## Lipid composition of human Hep3B hepatoma cells expressing wild-type PNPLA3 in basal medium (rows 1–239 of 478)

Hep3B is a human hepatoma cell line, used here as a model of liver cells. These cells were engineered to express wild-type PNPLA3, a lipid-droplet enzyme that hydrolyses triglycerides and transfers fatty acids between glycerolipids. They were grown in standard medium without added fatty acid, and lipids were extracted and profiled by reversed-phase LC-MS.

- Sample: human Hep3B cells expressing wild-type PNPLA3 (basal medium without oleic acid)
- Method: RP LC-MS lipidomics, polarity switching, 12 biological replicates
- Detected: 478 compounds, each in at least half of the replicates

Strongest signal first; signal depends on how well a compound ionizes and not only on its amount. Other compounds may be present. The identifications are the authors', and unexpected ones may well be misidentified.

rank	name
1	PC 16:0/18:1
2	PC 16:0/16:1
3	PC 16:1_18:1
4	PC 16:0/20:4
5	PC 16:0/20:5
6	TG 52:2
7	TG 50:1
8	TG 50:2
9	PC 14:0_16:0
10	PC 18:1/18:1
11	SM 34:1
12	PC 16:0/16:0
13	PC 18:0/18:1
14	TG 52:1
15	TG 48:1
16	PE 18:0/20:4
17	TG 52:3
18	PC 16:0/17:1
19	TG 54:2
20	PC 16:0/22:6
21	TG 48:0
22	TG 53:2
23	TG 50:0
24	TG 48:2
25	SM 42:2
26	TG 54:3
27	TG 46:1
28	PC 18:1/18:2
29	PC 14:0/16:1
30	PE 16:0/20:4
31	PE 18:1/20:4
32	TG 51:1
33	TG 51:2
34	PC 16:1_16:1
35	TG 49:1
36	PC 18:1/20:4
37	TG 54:1
38	PC 18:0/20:4
39	PE 16:0/22:6
40	TG 58:6
41	TG 46:0
42	PC 17:1_18:1
43	TG 56:2
44	PC 18:1/20:5
45	PC 16:0/18:0
46	TG 54:5
47	TG 50:3
48	PC 17:0/18:1
49	TG 56:3
50	TG 54:4
51	SM 42:1
52	TG 52:0
53	PC 18:1/20:3
54	PE 16:0/18:1
55	PE 18:1/18:1
56	TG 49:2
57	PC 18:1/20:1
58	LPC 18:0
59	TG 58:2
60	SM 40:1
61	PE 18:1/20:5
62	TG 56:5
63	PE 16:0/20:5
64	TG 54:6
65	TG 49:0
66	TG 53:1
67	PE 18:0/18:1
68	LPC 16:0
69	TG 56:6
70	PE 18:1/22:6
71	TG 56:1
72	TG 53:3
73	PC 16:1/20:4
74	PC 18:0/20:3
75	PC 16:1_18:2
76	TG 47:1
77	TG 60:2
78	PE 18:0/20:5
79	TG 56:4
80	TG 56:7
81	PE 18:1/18:2
82	PC 18:0/20:5
83	TG 58:1
84	PE 18:0/18:2
85	TG 44:0
86	PC 14:0/20:4
87	SM 34:2
88	PC 18:1/22:6
89	PC 18:2/20:1
90	PC 16:0_20:3
91	PS 18:0_20:4
92	PC 16:1_17:1
93	SM 42:3
94	TG 52:4
95	TG 46:2
96	TG 47:0
97	TG 44:1
98	SM 33:1
99	TG 51:3
100	PE 16:0/18:2
101	SM 40:2
102	TG 58:3
103	TG 48:3
104	TG 52:5
105	TG 55:2
106	PE 18:1/20:3
107	PC 18:1_19:1
108	SM 36:1
109	PC 16:0/18:3
110	PS 18:0_22:6
111	TG 55:3
112	PI 18:0_20:4
113	TG 50:4
114	TG 51:0
115	PE 16:0/16:1
116	SM 38:1
117	PC 16:0/22:4
118	SM 34:1;O2
119	PE 18:0/20:3
120	PC 16:1_20:5
121	PE 16:0_16:1
122	TG 58:5
123	SM 41:2
124	TG 60:3
125	TG 54:7
126	PC 18:0/22:6
127	PE 16:1_18:1
128	PC 16:1_22:6
129	TG 54:0
130	PE 16:0/20:3
131	SM 32:1
132	TG 58:7
133	SM 41:1
134	TG 56:0
135	PE 16:1_20:4
136	PS 18:0_22:5
137	TG 60:1
138	PC 16:0_24:5
139	PC 20:1/20:4
140	Cer 42:2
141	TG 52:6
142	PS 18:0_20:3
143	PE 20:1/20:4
144	CE 24:5
145	TG 60:6
146	PE-NMe2 18:1_20:3
147	PC 17:0/20:4
148	PC 17:1_20:4
149	TG 60:7
150	TG 47:2
151	TG 58:8
152	DG 34:1
153	PC 18:1_19:2
154	CE 18:1
155	PC 15:0/20:4
156	PE 18:0_20:3
157	Cer 42:1
158	PC 20:1_20:5
159	PC 16:0/22:1
160	LPC 18:1
161	DG 36:2
162	PS 16:0_20:4
163	PE 18:1/20:1
164	PC 16:0_24:4
165	PC 17:1/18:2
166	PE 16:1_22:6
167	PC 18:0_20:3
168	PS 18:0_18:1
169	TG 56:8
170	PE 18:0/22:5
171	TG 53:4
172	TG 58:0
173	TG 62:3
174	PS 16:0_22:6
175	SM 34:0
176	TG 62:2
177	PE 17:1/18:1
178	PG 34:1
179	PE 17:1_18:0
180	PE 18:1/22:5
181	TG 42:0
182	TG 59:2
183	SM 36:2
184	PG 40:7
185	Cer 34:1
186	TG 57:3
187	PI 18:1_20:4
188	TG 57:1
189	PG 36:2
190	PE 20:1_20:3
191	TG 49:3
192	TG 58:4
193	TG 50:5
194	PE 19:1_20:4
195	PE 18:0/22:4
196	PS 18:1_20:4
197	TG 55:1
198	PC 42:5
199	LPE 18:0
200	PE 18:0/22:6
201	TG 55:4
202	PC 20:4_20:4
203	PI 16:0_20:4
204	TG 60:5
205	GlcCer 42:1
206	TG 57:2
207	PC 18:0/22:4
208	PC 42:7
209	DG 38:4
210	TG 60:4
211	PC 18:1/22:1
212	TG 55:6
213	TG 55:5
214	CE 24:4
215	PC 42:6
216	PE-NMe2 18:1_18:2
217	PS 16:0_20:3
218	PC 42:9
219	PE 20:0_20:5
220	PC 16:0_20:0
221	SM 44:2;O2
222	Cer 42:3
223	TG 52:7
224	SM 38:2
225	PE 20:0_20:4
226	PE 16:1_18:2
227	PI 16:0_18:1
228	LPE 16:0
229	Cer 40:1
230	TG 51:4
231	TG 58:10
232	PS 18:1_22:6
233	PE 14:0/22:6
234	DG 32:0
235	TG 48:4
236	DG 36:1
237	PE 20:4_22:1
238	PC 42:10
239	TG 53:5

Membrane phosphatidylcholines such as PC 16:0/18:1 and PC 16:0/16:1 lead the list, followed by stored triglycerides such as TG 52:2 and TG 50:1, and sphingomyelin SM 34:1. Triglycerides are reported as total carbons and double bonds, so the individual fatty acids in each are not resolved.